Erhl1 Enhancer of rudimentary homolog, Rattus norvegicus

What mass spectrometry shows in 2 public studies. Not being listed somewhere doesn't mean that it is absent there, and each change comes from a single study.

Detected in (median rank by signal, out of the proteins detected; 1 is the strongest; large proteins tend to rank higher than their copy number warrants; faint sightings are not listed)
* testis | #1100 of 4400 (2 studies, 920 to 1200)

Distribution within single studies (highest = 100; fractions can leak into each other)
* testis 100

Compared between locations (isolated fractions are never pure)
* Rattus norvegicus | testis vs kidney | quantified only in testis (n=4)